Bacillus subtilis yrzF (Putative serine/threonine-protein kinase YrzF) [O32057]

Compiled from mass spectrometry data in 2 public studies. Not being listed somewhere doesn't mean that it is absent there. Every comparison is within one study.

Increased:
3% ethanol (60 min) vs untreated [Bacillus subtilis PY79 wild-type cells]: quantified only in WT ethanol (n=3)
3% ethanol (60 min) vs untreated, in stressosome deletion strain [Bacillus subtilis PY79 cells with clean deletion of rsbRA-rsbS and all other stressosome components]: quantified only in Deletion ethanol (n=3)
3% ethanol (60 min) vs untreated, in rsbRA/rsbS stop-codon strain [Bacillus subtilis PY79 cells with stop codons in rsbRA and rsbS and deletion of other stressosome components]: quantified only in Stop ethanol (n=3)
15 min at 54 °C vs before heat shock, wild type [Bacillus subtilis cultures grown in LB medium at 37 °C]: quantified only in WT 15 min (n=3)
ymcA deletion vs wild type, before heat shock [Bacillus subtilis cultures grown in LB medium at 37 °C]: quantified only in ymcA 0 min (n=3)